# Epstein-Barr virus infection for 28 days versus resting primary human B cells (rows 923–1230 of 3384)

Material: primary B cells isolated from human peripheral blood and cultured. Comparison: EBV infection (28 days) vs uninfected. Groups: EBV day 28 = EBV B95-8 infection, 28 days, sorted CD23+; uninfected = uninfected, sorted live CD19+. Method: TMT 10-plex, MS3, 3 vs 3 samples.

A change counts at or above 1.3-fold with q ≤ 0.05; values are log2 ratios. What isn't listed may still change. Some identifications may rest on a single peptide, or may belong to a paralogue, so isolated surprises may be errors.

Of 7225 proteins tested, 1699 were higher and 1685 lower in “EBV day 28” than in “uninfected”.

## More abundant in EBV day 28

| symbol | protein id | protein name | log2 fold change |
| --- | --- | --- | --- |
| EI24 | O14681 | Etoposide-induced protein 2.4 homolog | +1.7 |
| RXRA | P19793 | Retinoic acid receptor RXR-alpha | +1.7 |
| ATP2C1 | P98194 | Calcium-transporting ATPase type 2C member 1 | +1.7 |
| SGO2 | Q562F6 | Shugoshin 2 | +1.7 |
| KIF1C | O43896 | Kinesin-like protein KIF1C | +1.7 |
| ATF3 | P18847 | Cyclic AMP-dependent transcription factor ATF-3 | +1.7 |
| CKAP2 | Q8WWK9 | Cytoskeleton-associated protein 2 | +1.7 |
| SH3RF3 | Q8TEJ3 | E3 ubiquitin-protein ligase SH3RF3 | +1.7 |
| NCAPG2 | Q86XI2 | Condensin-2 complex subunit G2 | +1.7 |
| CEND1 | Q8N111 | Cell cycle exit and neuronal differentiation protein 1 | +1.7 |
| TONSL | Q96HA7 | Tonsoku-like protein | +1.7 |
| FHL3 | Q13643 | Four and a half LIM domains protein 3 | +1.7 |
| ELL2 | O00472 | RNA polymerase II elongation factor ELL2 | +1.7 |
| HERC5 | Q9UII4 | E3 ISG15--protein ligase HERC5 | +1.7 |
| NCKIPSD | Q9NZQ3 | NCK-interacting protein with SH3 domain | +1.6 |
| SSBP4 | Q9BWG4 | Single-stranded DNA-binding protein 4 | +1.6 |
| PLSCR1 | O15162 | Phospholipid scramblase 1 | +1.6 |
| NOTCH1 | P46531 | Neurogenic locus notch homolog protein 1 | +1.6 |
| LAMC1 | P11047 | Laminin subunit gamma-1 | +1.6 |
| LCMT2 | O60294 | tRNA wybutosine-synthesizing protein 4 | +1.6 |
| LGALS1 | P09382 | Galectin-1 | +1.6 |
| TRAP1 | Q12931 | Heat shock protein 75 kDa, mitochondrial | +1.6 |
| IGLL5 | B9A064 | Immunoglobulin lambda-like polypeptide 5 | +1.6 |
| TLR7 | Q9NYK1 | Toll-like receptor 7 | +1.6 |
| LDHA | P00338 | L-lactate dehydrogenase A chain | +1.6 |
| SPAG1 | Q07617 | Sperm-associated antigen 1 | +1.6 |
| STAU2 | Q9NUL3 | Double-stranded RNA-binding protein Staufen homolog 2 | +1.6 |
| LIMA1 | Q9UHB6 | LIM domain and actin-binding protein 1 | +1.6 |
| ACACA | Q13085 | Acetyl-CoA carboxylase 1 | +1.6 |
| METTL2A | Q96IZ6 | tRNA N(3)-cytidine methyltransferase METTL2A | +1.6 |
| POLE | Q07864 | DNA polymerase epsilon catalytic subunit A | +1.6 |
| KIF21A | Q7Z4S6 | Kinesin-like protein KIF21A | +1.6 |
| CPM | P14384 | Carboxypeptidase M | +1.6 |
| CABLES1 | Q8TDN4 | CDK5 and ABL1 enzyme substrate 1 | +1.6 |
| CTH | P32929 | Cystathionine gamma-lyase | +1.6 |
| NIBAN1 | Q9BZQ8 | Protein Niban 1 | +1.6 |
| CLUAP1 | Q96AJ1 | Clusterin-associated protein 1 | +1.6 |
| PTEN | P60484 | Phosphatidylinositol 3,4,5-trisphosphate 3-phosphatase and dual-specificity protein phosphatase PTEN | +1.6 |
| TRAF1 | Q13077 | TNF receptor-associated factor 1 | +1.6 |
| F13A1 | P00488 | Coagulation factor XIII A chain | +1.6 |
| HSPB1 | P04792 | Heat shock protein beta-1 | +1.6 |
| CENPO | Q9BU64 | Centromere protein O | +1.6 |
| DBF4 | Q9UBU7 | Protein DBF4 homolog A | +1.6 |
| CTNNA1 | P35221 | Catenin alpha-1 | +1.6 |
| TRIP10 | Q15642 | Cdc42-interacting protein 4 | +1.6 |
| ARID3B | Q8IVW6 | AT-rich interactive domain-containing protein 3B | +1.6 |
| COA7 | Q96BR5 | Cytochrome c oxidase assembly factor 7 | +1.6 |
| TIMM17A | Q99595 | Mitochondrial import inner membrane translocase subunit Tim17-A | +1.6 |
| SMIM19 | Q96E16 | Small integral membrane protein 19 | +1.6 |
| HJURP | Q8NCD3 | Holliday junction recognition protein | +1.6 |
| BCL9 | O00512 | B-cell CLL/lymphoma 9 protein | +1.6 |
| LSS | P48449 | Lanosterol synthase | +1.6 |
| SLC25A10 | Q9UBX3 | Mitochondrial dicarboxylate carrier | +1.6 |
| TMEM165 | Q9HC07 | Putative divalent cation/proton antiporter TMEM165 | +1.6 |
| TTC13 | Q8NBP0 | Tetratricopeptide repeat protein 13 | +1.6 |
| IFT81 | Q8WYA0 | Intraflagellar transport protein 81 homolog | +1.6 |
| C15orf39 | Q6ZRI6 | Uncharacterized protein C15orf39 | +1.6 |
| KIAA0513 | O60268 | Uncharacterized protein KIAA0513 | +1.6 |
| TET3 | O43151 | Methylcytosine dioxygenase TET3 | +1.6 |
| SELENOK | Q9Y6D0 | Selenoprotein K | +1.6 |
| ARHGAP18 | Q8N392 | Rho GTPase-activating protein 18 | +1.6 |
| METTL17 | Q9H7H0 | Ribosome assembly protein METTL17, mitochondrial | +1.6 |
| FASTKD3 | Q14CZ7 | FAST kinase domain-containing protein 3, mitochondrial | +1.6 |
| SEMA4D | Q92854 | Semaphorin-4D | +1.6 |
| DOHH | Q9BU89 | Deoxyhypusine hydroxylase | +1.6 |
| METTL2B | Q6P1Q9 | tRNA N(3)-cytidine methyltransferase METTL2B | +1.6 |
| KIAA0319L | Q8IZA0 | Dyslexia-associated protein KIAA0319-like protein | +1.6 |
| DHRS7B | Q6IAN0 | Dehydrogenase/reductase SDR family member 7B | +1.6 |
| LRRC59 | Q96AG4 | Leucine-rich repeat-containing protein 59 | +1.6 |
| P4HTM | Q9NXG6 | Transmembrane prolyl 4-hydroxylase | +1.6 |
| CERS6 | Q6ZMG9 | Ceramide synthase 6 | +1.6 |
| ALCAM | Q13740 | CD166 antigen | +1.6 |
| MTHFD1L | Q6UB35 | Monofunctional C1-tetrahydrofolate synthase, mitochondrial | +1.6 |
| ANKRD52 | Q8NB46 | Serine/threonine-protein phosphatase 6 regulatory ankyrin repeat subunit C | +1.6 |
| MCM10 | Q7L590 | Protein MCM10 homolog | +1.5 |
| SRA1 | Q9HD15 | Steroid receptor RNA activator 1 | +1.5 |
| YIPF5 | Q969M3 | Protein YIPF5 | +1.5 |
| CD274 | Q9NZQ7 | Programmed cell death 1 ligand 1 | +1.5 |
| IFIT2 | P09913 | Interferon-induced protein with tetratricopeptide repeats 2 | +1.5 |
| UBE2J1 | Q9Y385 | Ubiquitin-conjugating enzyme E2 J1 | +1.5 |
| MANEA | Q5SRI9 | Glycoprotein endo-alpha-1,2-mannosidase | +1.5 |
| SFMBT2 | Q5VUG0 | Scm-like with four MBT domains protein 2 | +1.5 |
| REC8 | O95072 | Meiotic recombination protein REC8 homolog | +1.5 |
| ING2 | Q9H160 | Inhibitor of growth protein 2 | +1.5 |
| OAS1 | P00973 | 2'-5'-oligoadenylate synthase 1 | +1.5 |
| NOPCHAP1 | Q8N5I9 | NOP protein chaperone 1 | +1.5 |
| MMACHC | Q9Y4U1 | Cyanocobalamin reductase / alkylcobalamin dealkylase | +1.5 |
| GNG5 | P63218 | Guanine nucleotide-binding protein G(I)/G(S)/G(O) subunit gamma-5 | +1.5 |
| VGLL4 | Q14135 | Transcription cofactor vestigial-like protein 4 | +1.5 |
| CD48 | P09326 | CD48 antigen | +1.5 |
| IKZF2 | Q9UKS7 | Zinc finger protein Helios | +1.5 |
| MCM3 | P25205 | DNA replication licensing factor MCM3 | +1.5 |
| SPECC1 | Q5M775 | Cytospin-B | +1.5 |
| SIVA1 | O15304 | Apoptosis regulatory protein Siva | +1.5 |
| CLUH | O75153 | Clustered mitochondria protein homolog | +1.5 |
| VRK2 | Q86Y07 | Serine/threonine-protein kinase VRK2 | +1.5 |
| TMEM135 | Q86UB9 | Transmembrane protein 135 | +1.5 |
| PRMT3 | O60678 | Protein arginine N-methyltransferase 3 | +1.5 |
| PCNA | P12004 | Proliferating cell nuclear antigen | +1.5 |
| GEN1 | Q17RS7 | Flap endonuclease GEN homolog 1 | +1.5 |
| ERGIC3 | Q9Y282 | Endoplasmic reticulum-Golgi intermediate compartment protein 3 | +1.5 |
| NRGN | Q92686 | Neurogranin | +1.5 |
| KIDINS220 | Q9ULH0 | Kinase D-interacting substrate of 220 kDa | +1.5 |
| HS2ST1 | Q7LGA3 | Heparan sulfate 2-O-sulfotransferase 1 | +1.5 |
| CUEDC2 | Q9H467 | CUE domain-containing protein 2 | +1.5 |
| ITM2B | Q9Y287 | Integral membrane protein 2B | +1.5 |
| ATP1A1 | P05023 | Sodium/potassium-transporting ATPase subunit alpha-1 | +1.5 |
| TOMM7 | Q9P0U1 | Mitochondrial import receptor subunit TOM7 homolog | +1.5 |
| PAK1 | Q13153 | Serine/threonine-protein kinase PAK 1 | +1.5 |
| ITPK1 | Q13572 | Inositol-tetrakisphosphate 1-kinase | +1.5 |
| MIS18A | Q9NYP9 | Protein Mis18-alpha | +1.5 |
| IFT70A | Q86WT1 | Intraflagellar transport protein 70A | +1.5 |
| SACS | Q9NZJ4 | Sacsin | +1.5 |
| FLVCR1 | Q9Y5Y0 | Choline/ethanolamine transporter FLVCR1 | +1.5 |
| TNFSF4 | P23510 | Tumor necrosis factor ligand superfamily member 4 | +1.5 |
| ERGIC2 | Q96RQ1 | Endoplasmic reticulum-Golgi intermediate compartment protein 2 | +1.5 |
| NEU1 | Q99519 | Sialidase-1 | +1.5 |
| UQCC6 | Q69YU5 | Ubiquinol-cytochrome c reductase complex assembly factor 6 | +1.5 |
| IMPA2 | O14732 | Inositol monophosphatase 2 | +1.5 |
| CHST12 | Q9NRB3 | Carbohydrate sulfotransferase 12 | +1.5 |
| KDM5C | P41229 | Lysine-specific demethylase 5C | +1.5 |
| HSPA13 | P48723 | Heat shock 70 kDa protein 13 | +1.5 |
| TMEM237 | Q96Q45 | Transmembrane protein 237 | +1.5 |
| FDXR | P22570 | NADPH:adrenodoxin oxidoreductase, mitochondrial | +1.5 |
| CD59 | P13987 | CD59 glycoprotein | +1.5 |
| COL9A2 | Q14055 | Collagen alpha-2(IX) chain | +1.5 |
| MTMR2 | Q13614 | Phosphatidylinositol-3,5-bisphosphate 3-phosphatase MTMR2 | +1.5 |
| EPB41L5 | Q9HCM4 | Band 4.1-like protein 5 | +1.5 |
| RNASET2 | O00584 | Ribonuclease T2 | +1.5 |
| ALDH18A1 | P54886 | Delta-1-pyrroline-5-carboxylate synthase | +1.5 |
| PAICS | P22234 | Bifunctional phosphoribosylaminoimidazole carboxylase/phosphoribosylaminoimidazole succinocarboxamide synthetase | +1.5 |
| PTTG1IP | P53801 | Pituitary tumor-transforming gene 1 protein-interacting protein | +1.5 |
| LRRC42 | Q9Y546 | Leucine-rich repeat-containing protein 42 | +1.5 |
| SEMA7A | O75326 | Semaphorin-7A | +1.5 |
| NSDHL | Q15738 | Sterol-4-alpha-carboxylate 3-dehydrogenase, decarboxylating | +1.5 |
| ZNF609 | O15014 | Zinc finger protein 609 | +1.5 |
| FASTKD1 | Q53R41 | FAST kinase domain-containing protein 1, mitochondrial | +1.5 |
| HYOU1 | Q9Y4L1 | Hypoxia up-regulated protein 1 | +1.5 |
| CDKN2C | P42773 | Cyclin-dependent kinase 4 inhibitor C | +1.5 |
| SNX25 | Q9H3E2 | Sorting nexin-25 | +1.4 |
| POMK | Q9H5K3 | Protein O-mannose kinase | +1.4 |
| MVK | Q03426 | Mevalonate kinase | +1.4 |
| SLC25A13 | Q9UJS0 | Electrogenic aspartate/glutamate antiporter SLC25A13, mitochondrial | +1.4 |
| PPA1 | Q15181 | Inorganic pyrophosphatase | +1.4 |
| ATP13A3 | Q9H7F0 | Polyamine-transporting ATPase 13A3 | +1.4 |
| OSBPL3 | Q9H4L5 | Oxysterol-binding protein-related protein 3 | +1.4 |
| OS9 | Q13438 | Protein OS-9 | +1.4 |
| SLC44A1 | Q8WWI5 | Choline transporter-like protein 1 | +1.4 |
| SEL1L | Q9UBV2 | Protein sel-1 homolog 1 | +1.4 |
| LARP4 | Q71RC2 | La-related protein 4 | +1.4 |
| ZMAT3 | Q9HA38 | Zinc finger matrin-type protein 3 | +1.4 |
| MANF | P55145 | Mesencephalic astrocyte-derived neurotrophic factor | +1.4 |
| PDIA4 | P13667 | Protein disulfide-isomerase A4 | +1.4 |
| AHR | P35869 | Aryl hydrocarbon receptor | +1.4 |

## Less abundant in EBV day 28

| gene | accession | protein | log2 fold change |
| --- | --- | --- | --- |
| APOBEC3F | Q8IUX4 | DNA dC->dU-editing enzyme APOBEC-3F | -1.3 |
| STX7 | O15400 | Syntaxin-7 | -1.3 |
| TSC22D2 | O75157 | TSC22 domain family protein 2 | -1.3 |
| GPSM3 | Q9Y4H4 | G-protein-signaling modulator 3 | -1.3 |
| ZNF581 | Q9P0T4 | Zinc finger protein 581 | -1.3 |
| SOD2 | P04179 | Superoxide dismutase [Mn], mitochondrial | -1.3 |
| ABI1 | Q8IZP0 | Abl interactor 1 | -1.3 |
| MEAF6 | Q9HAF1 | Chromatin modification-related protein MEAF6 | -1.3 |
| NFATC1 | O95644 | Nuclear factor of activated T-cells, cytoplasmic 1 | -1.3 |
| GABPA | Q06546 | GA-binding protein alpha chain | -1.3 |
| SEPHS2 | Q99611 | Selenide, water dikinase 2 | -1.3 |
| RAP2C | Q9Y3L5 | Ras-related protein Rap-2c | -1.3 |
| CDK14 | O94921 | Cyclin-dependent kinase 14 | -1.3 |
| CNDP2 | Q96KP4 | Cytosolic non-specific dipeptidase | -1.3 |
| FCGR2B | P31994 | Low affinity immunoglobulin gamma Fc region receptor II-b | -1.3 |
| JADE1 | Q6IE81 | Protein Jade-1 | -1.3 |
| GFER | P55789 | FAD-linked sulfhydryl oxidase ALR | -1.3 |
| RBMXL1 | Q96E39 | RNA binding motif protein, X-linked-like-1 | -1.3 |
| PIK3C2B | O00750 | Phosphatidylinositol 4-phosphate 3-kinase C2 domain-containing subunit beta | -1.3 |
| TATDN3 | Q17R31 | Deoxyribonuclease TATDN3 | -1.3 |
| SNX3 | O60493 | Sorting nexin-3 | -1.3 |
| ZFX | P17010 | Zinc finger X-chromosomal protein | -1.3 |
| PTDSS1 | P48651 | Phosphatidylserine synthase 1 | -1.3 |
| ARHGAP17 | Q68EM7 | Rho GTPase-activating protein 17 | -1.3 |
| PRXL2B | Q8TBF2 | Prostamide/prostaglandin F synthase | -1.3 |
| RTN4IP1 | Q8WWV3 | NAD(P)H oxidoreductase RTN4IP1, mitochondrial | -1.3 |
| CD79A | P11912 | B-cell antigen receptor complex-associated protein alpha chain | -1.3 |
| KAT8 | Q9H7Z6 | Histone acetyltransferase KAT8 | -1.3 |
| ANKFY1 | Q9P2R3 | Rabankyrin-5 | -1.3 |
| NDUFB2 | O95178 | NADH dehydrogenase [ubiquinone] 1 beta subcomplex subunit 2, mitochondrial | -1.3 |
| PURA | Q00577 | Transcriptional activator protein Pur-alpha | -1.3 |
| PRDM2 | Q13029 | PR domain zinc finger protein 2 | -1.3 |
| ADPGK | Q9BRR6 | ADP-dependent glucokinase | -1.3 |
| KMT2E | Q8IZD2 | Inactive histone-lysine N-methyltransferase 2E | -1.3 |
| NFKBIA | P25963 | NF-kappa-B inhibitor alpha | -1.3 |
| NTHL1 | P78549 | Endonuclease III-like protein 1 | -1.3 |
| TRANK1 | O15050 | TPR and ankyrin repeat-containing protein 1 | -1.3 |
| CAMKK1 | Q8N5S9 | Calcium/calmodulin-dependent protein kinase kinase 1 | -1.3 |
| GNAI2 | P04899 | Guanine nucleotide-binding protein G(i) subunit alpha-2 | -1.3 |
| GPX1 | P07203 | Glutathione peroxidase 1 | -1.3 |
| DBNL | Q9UJU6 | Drebrin-like protein | -1.3 |
| TNIP2 | Q8NFZ5 | TNFAIP3-interacting protein 2 | -1.3 |
| CRAT | P43155 | Carnitine O-acetyltransferase | -1.3 |
| EVL | Q9UI08 | Ena/VASP-like protein | -1.3 |
| STAG1 | Q8WVM7 | Cohesin subunit SA-1 | -1.3 |
| STIM2 | Q9P246 | Stromal interaction molecule 2 | -1.3 |
| PRKD3 | O94806 | Serine/threonine-protein kinase D3 | -1.3 |
| MBD4 | O95243 | Methyl-CpG-binding domain protein 4 | -1.2 |
| RUFY1 | Q96T51 | RUN and FYVE domain-containing protein 1 | -1.2 |
| ING4 | Q9UNL4 | Inhibitor of growth protein 4 | -1.2 |
| CNTRL | Q7Z7A1 | Centriolin | -1.2 |
| CTCF | P49711 | Transcriptional repressor CTCF | -1.2 |
| ARID5B | Q14865 | AT-rich interactive domain-containing protein 5B | -1.2 |
| SNX6 | Q9UNH7 | Sorting nexin-6 | -1.2 |
| RESF1 | Q9HCM1 | Retroelement silencing factor 1 | -1.2 |
| CISD1 | Q9NZ45 | CDGSH iron-sulfur domain-containing protein 1 | -1.2 |
| NSL1 | Q96IY1 | Kinetochore-associated protein NSL1 homolog | -1.2 |
| ACO2 | Q99798 | Aconitate hydratase, mitochondrial | -1.2 |
| GNPDA2 | Q8TDQ7 | Glucosamine-6-phosphate deaminase 2 | -1.2 |
| ARID4B | Q4LE39 | AT-rich interactive domain-containing protein 4B | -1.2 |
| TMEM43 | Q9BTV4 | Transmembrane protein 43 | -1.2 |
| NISCH | Q9Y2I1 | Nischarin | -1.2 |
| LMNB1 | P20700 | Lamin-B1 | -1.2 |
| ZBTB7A | O95365 | Zinc finger and BTB domain-containing protein 7A | -1.2 |
| ACAP2 | Q15057 | Arf-GAP with coiled-coil, ANK repeat and PH domain-containing protein 2 | -1.2 |
| ATF1 | P18846 | Cyclic AMP-dependent transcription factor ATF-1 | -1.2 |
| THAP12 | O43422 | 52 kDa repressor of the inhibitor of the protein kinase | -1.2 |
| BLK | P51451 | Tyrosine-protein kinase Blk | -1.2 |
| DGLUCY | Q7Z3D6 | D-glutamate cyclase, mitochondrial | -1.2 |
| PGGT1B | P53609 | Geranylgeranyl transferase type-1 subunit beta | -1.2 |
| GABPB2 | Q8TAK5 | GA-binding protein subunit beta-2 | -1.2 |
| CYBA | P13498 | Cytochrome b-245 light chain | -1.2 |
| ZNF865 | P0CJ78 | Zinc finger protein 865 | -1.2 |
| ZDHHC2 | Q9UIJ5 | Palmitoyltransferase ZDHHC2 | -1.2 |
| SH3BGRL | O75368 | Adapter SH3BGRL | -1.2 |
| PRKAR2A | P13861 | cAMP-dependent protein kinase type II-alpha regulatory subunit | -1.2 |
| ZNF574 | Q6ZN55 | Zinc finger protein 574 | -1.2 |
| LAGE3 | Q14657 | EKC/KEOPS complex subunit LAGE3 | -1.2 |
| TBC1D1 | Q86TI0 | TBC1 domain family member 1 | -1.2 |
| CFAP20 | Q9Y6A4 | Cilia- and flagella-associated protein 20 | -1.2 |
| CARD11 | Q9BXL7 | Caspase recruitment domain-containing protein 11 | -1.2 |
| TLE4 | Q04727 | Transducin-like enhancer protein 4 | -1.2 |
| ZNF362 | Q5T0B9 | Zinc finger protein 362 | -1.2 |
| TSN | Q15631 | Translin | -1.2 |
| BCOR | Q6W2J9 | BCL-6 corepressor | -1.2 |
| RIN3 | Q8TB24 | Ras and Rab interactor 3 | -1.2 |
| GPD1L | Q8N335 | Glycerol-3-phosphate dehydrogenase 1-like protein | -1.2 |
| PMF1 | Q6P1K2 | Polyamine-modulated factor 1 | -1.2 |
| VCL | P18206 | Vinculin | -1.2 |
| DPP7 | Q9UHL4 | Dipeptidyl peptidase 2 | -1.2 |
| RFX5 | P48382 | DNA-binding protein RFX5 | -1.2 |
| DAPP1 | Q9UN19 | Dual adapter for phosphotyrosine and 3-phosphotyrosine and 3-phosphoinositide | -1.2 |
| MGMT | P16455 | Methylated-DNA--protein-cysteine methyltransferase | -1.2 |
| WWC3 | Q9ULE0 | Protein WWC3 | -1.2 |
| TALDO1 | P37837 | Transaldolase | -1.2 |
| NR2C2 | P49116 | Nuclear receptor subfamily 2 group C member 2 | -1.2 |
| RAP1GAP2 | Q684P5 | Rap1 GTPase-activating protein 2 | -1.2 |
| CAP1 | Q01518 | Adenylyl cyclase-associated protein 1 | -1.2 |
| ZNF800 | Q2TB10 | Zinc finger protein 800 | -1.2 |
| OSTM1 | Q86WC4 | Osteopetrosis-associated transmembrane protein 1 | -1.2 |
| RECQL | P46063 | ATP-dependent DNA helicase Q1 | -1.2 |
| ARRB2 | P32121 | Beta-arrestin-2 | -1.2 |
| PRKRIP1 | Q9H875 | PRKR-interacting protein 1 | -1.2 |
| PTK2 | Q05397 | Focal adhesion kinase 1 | -1.2 |
| CROCC | Q5TZA2 | Rootletin | -1.2 |
| CHKB | Q9Y259 | Choline/ethanolamine kinase | -1.2 |
| TP53RK | Q96S44 | EKC/KEOPS complex subunit TP53RK | -1.2 |
| NMNAT1 | Q9HAN9 | Nicotinamide/nicotinic acid mononucleotide adenylyltransferase 1 | -1.2 |
| CPPED1 | Q9BRF8 | Serine/threonine-protein phosphatase CPPED1 | -1.2 |
| PIN4 | Q9Y237 | Peptidyl-prolyl cis-trans isomerase NIMA-interacting 4 | -1.2 |
| PPP1R9B | Q96SB3 | Neurabin-2 | -1.2 |
| RAPH1 | Q70E73 | Ras-associated and pleckstrin homology domains-containing protein 1 | -1.2 |
| EPC1 | Q9H2F5 | Enhancer of polycomb homolog 1 | -1.2 |
| FHL1 | Q13642 | Four and a half LIM domains protein 1 | -1.2 |
| BCL2 | P10415 | Apoptosis regulator Bcl-2 | -1.2 |
| SOD1 | P00441 | Superoxide dismutase [Cu-Zn] | -1.2 |
| LANCL1 | O43813 | Glutathione S-transferase LANCL1 | -1.2 |
| CASP9 | P55211 | Caspase-9 | -1.2 |
| RFX1 | P22670 | MHC class II regulatory factor RFX1 | -1.2 |
| BZW2 | Q9Y6E2 | eIF5-mimic protein 1 | -1.2 |
| ACSF3 | Q4G176 | Malonate--CoA ligase ACSF3, mitochondrial | -1.2 |
| CAPZA1 | P52907 | F-actin-capping protein subunit alpha-1 | -1.2 |
| PAWR | Q96IZ0 | PRKC apoptosis WT1 regulator protein | -1.2 |
| C1orf198 | Q9H425 | Uncharacterized protein C1orf198 | -1.2 |
| CYRIB | Q9NUQ9 | CYFIP-related Rac1 interactor B | -1.2 |
| BASP1 | P80723 | Brain acid soluble protein 1 | -1.2 |
| PECR | Q9BY49 | Peroxisomal trans-2-enoyl-CoA reductase | -1.2 |
| RENBP | P51606 | N-acylglucosamine 2-epimerase | -1.2 |
| BTD | P43251 | Biotinidase | -1.2 |
| KIAA1191 | Q96A73 | Putative monooxygenase p33MONOX | -1.2 |
| BLOC1S5 | Q8TDH9 | Biogenesis of lysosome-related organelles complex 1 subunit 5 | -1.2 |
| HVCN1 | Q96D96 | Voltage-gated hydrogen channel 1 | -1.2 |
| THUMPD1 | Q9NXG2 | THUMP domain-containing protein 1 | -1.2 |
| PIK3AP1 | Q6ZUJ8 | Phosphoinositide 3-kinase adapter protein 1 | -1.2 |
| ZNF174 | Q15697 | Zinc finger protein 174 | -1.2 |
| SIPA1 | Q96FS4 | Signal-induced proliferation-associated protein 1 | -1.2 |
| RAB11FIP4 | Q86YS3 | Rab11 family-interacting protein 4 | -1.2 |
| ACSS1 | Q9NUB1 | Acetyl-coenzyme A synthetase 2-like, mitochondrial | -1.2 |
| PLEC | Q15149 | Plectin | -1.2 |
| GABPB1 | Q06547 | GA-binding protein subunit beta-1 | -1.1 |
| SCLY | Q96I15 | Selenocysteine lyase | -1.1 |
| TTC7A | Q9ULT0 | Tetratricopeptide repeat protein 7A | -1.1 |
| NFKBIB | Q15653 | NF-kappa-B inhibitor beta | -1.1 |
| ING5 | Q8WYH8 | Inhibitor of growth protein 5 | -1.1 |
| ZBTB24 | O43167 | Zinc finger and BTB domain-containing protein 24 | -1.1 |
| MAP3K1 | Q13233 | Mitogen-activated protein kinase kinase kinase 1 | -1.1 |
| SLC44A2 | Q8IWA5 | Choline transporter-like protein 2 | -1.1 |
| RRM2B | Q7LG56 | Ribonucleoside-diphosphate reductase subunit M2 B | -1.1 |
| THNSL1 | Q8IYQ7 | Threonine synthase-like 1 | -1.1 |
| CLCN7 | P51798 | H(+)/Cl(-) exchange transporter 7 | -1.1 |
| GMEB2 | Q9UKD1 | Glucocorticoid modulatory element-binding protein 2 | -1.1 |
| PPP4C | P60510 | Serine/threonine-protein phosphatase 4 catalytic subunit | -1.1 |
| AKR1B1 | P15121 | Aldo-keto reductase family 1 member B1 | -1.1 |
| RABGAP1L | Q5R372 | Rab GTPase-activating protein 1-like | -1.1 |